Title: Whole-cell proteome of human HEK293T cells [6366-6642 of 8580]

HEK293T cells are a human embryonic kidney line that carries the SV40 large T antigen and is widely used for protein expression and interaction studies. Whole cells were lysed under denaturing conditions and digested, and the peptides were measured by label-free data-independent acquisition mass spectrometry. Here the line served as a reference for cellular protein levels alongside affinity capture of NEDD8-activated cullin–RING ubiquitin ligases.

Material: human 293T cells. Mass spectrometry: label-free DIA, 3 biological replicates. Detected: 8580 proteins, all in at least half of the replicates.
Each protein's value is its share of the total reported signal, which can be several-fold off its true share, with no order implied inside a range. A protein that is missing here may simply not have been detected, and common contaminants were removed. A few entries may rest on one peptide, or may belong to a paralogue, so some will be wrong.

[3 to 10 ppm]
• ABHD17B
• ABRAXAS1
• ADGRL2
• ADNP2
• AEN
• AFTPH
• AGPAT5
• ALPL
• AMER1
• ANKRD13A
• ANKRD16
• ARHGAP18
• ARHGAP45
• ARHGDIB
• ART5
• ATAD5
• ATG4C
• ATP13A3
• BANP
• BCAM
• BECN1
• BIN3
• BLZF1
• BRCA1
• BTBD1
• CAMK2B
• CAMKK2
• CAMKMT
• CARD11
• CBR4
• CBX6
• CCDC174
• CCDC186
• CCDC91
• CCNL1
• CCNY
• CD226
• CDC42BPB
• CENPM
• CENPU
• CEP164
• CEP20
• CEP76
• CHD9
• CHML
• CLN3
• CNKSR1
• COA5
• COL1A1
• COL4A1
• CRYBG3
• CSRP1
• DAGLB
• DCAF12
• DCBLD1
• DCLK1
• DDX12P
• DENND11
• DENND3
• DENND4A
• DGUOK
• DIP2A
• DLGAP4
• DNMT3A
• DOCK11
• EHBP1L1
• EID2
• EIF4E3
• ELOVL4
• EML2
• ENDOG
• ENO3
• ENOSF1
• EPHB2
• ERICH1
• EXT1
• F13A1
• FAM117A
• FAM171A2
• FAM177A1
• FAM193B
• FARS2
• FBXO28
• FBXO42
• FBXW11
• FERMT1
• FKBP9
• FLCN
• FOXP4
• FOXRED2
• FPGS
• FUT11
• GALT
• GATAD1
• GFOD2/GFOD1
• GFRA1
• GGACT
• GMEB2
• GPATCH3
• GPCPD1
• GPRIN1
• GRPEL2
• GYPC
• HDAC4
• HGF
• HJURP
• HOXB13
• HSD17B7
• HSD17B8
• ICMT
• IFT140
• IFT56
• IGF1R
• IGSF8
• IL1RAP
• IL6ST
• INTS15
• ITGAV
• JAK1
• KANSL1
• KANSL3
• KDM2B
• KDM4B
• KDM6A
• L3MBTL3
• LAMA5
• LDAH
• LDLRAD4
• LPIN2
• LRRC58
• LZTR1
• MACO1
• MALT1
• MANEAL
• MAP3K4
• MAP7D2
• MAP9
• MAPK7
• MARF1
• MBD2
• MBD4
• MBLAC2
• MED7
• MEFV
• MNX1
• MPDZ
• MT-CO3
• MTBP
• MTCL1
• MTMR9
• MYOM1
• NADSYN1
• NAV1
• NCOA1
• NEMP1
• NEO1
• NFIA
• NFIC
• NHSL2
• NKAPD1
• NPHP3
• NR2C1
• NR2C2
• NR2F6
• NSMAF
• OSBPL1A
• OSTM1
• OTUD3
• OXNAD1
• PABIR1
• PAG1
• PAM
• PAN3
• PARP16
• PASK
• PDCD7
• PDE3B
• PDK1
• PDP1
• PEDS1
• PIGU
• PKP1
• PKP3
• POU3F2
• PPFIBP2
• PPT2
• PPTC7
• PRELID3B
• PRKCA
• PRNP
• PRR3
• PRSS23
• PRXL2B
• PSEN2
• PSMB8
• PTAR1
• PTGFRN
• PTPRG
• RAB38
• RAB8B
• RANBP6
• RAPH1
• RBM47
• RBPMS2
• RCAN1
• RCE1
• RCHY1
• RECQL4
• RFX5
• RIGI
• RMI2
• RNASEL
• RNF149
• RNF34
• RNPC3
• RPS6KA4
• RPS6KB2
• RSBN1
• SBF2
• SCYL3
• SENP2
• SLC25A29
• SLC25A30
• SLC26A2
• SLC30A9
• SLC35B4
• SLC39A7
• SNAPC3
• SP1
• SPATS2L
• SPINDOC
• SPOP
• SWSAP1
• TAP1
• TBC1D10C
• TCEAL4
• TCTN3
• TESC
• THBS1
• TM2D2
• TMEM106B
• TMEM222
• TNRC6C
• TOX
• TRAPPC10
• TRIM16
• TRIM21
• TRIM32
• TRMT13
• TRNAU1AP
• TRPT1
• TTF1
• TTI2
• UBIAD1
• UMAD1
• USE1
• USP38
• UXS1
• VAMP2
• VARS2
• VGLL4
• VPS8
• WDR19
• WDR35
• WDR59
• WDSUB1
• ZCCHC7
• ZNF277
• ZNF358
• ZNF48
• ZNF595
• ZNF688
• ZNF691
• ZNG1B
• ZNRF2
• ZUP1
• ZYG11B